Title: gor, Glutathione reductase, Enterococcus faecalis

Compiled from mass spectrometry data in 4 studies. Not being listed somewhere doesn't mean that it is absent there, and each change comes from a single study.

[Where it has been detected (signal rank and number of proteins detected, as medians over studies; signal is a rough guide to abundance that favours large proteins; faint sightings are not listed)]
- cultured cells [no. 420 of 1700 (2 studies, 260 to 580)]

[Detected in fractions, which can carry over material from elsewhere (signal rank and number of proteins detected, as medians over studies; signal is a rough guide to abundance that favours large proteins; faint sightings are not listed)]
- cultured cells, soluble fraction [no. 260 of 1500 (1 study)]

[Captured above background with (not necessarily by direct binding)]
- probe A-PM-P1 50 µM vs DMSO — probe-labelled Enterococcus faecalis V583 cells, avidin pull-down — 3.2× (n=3)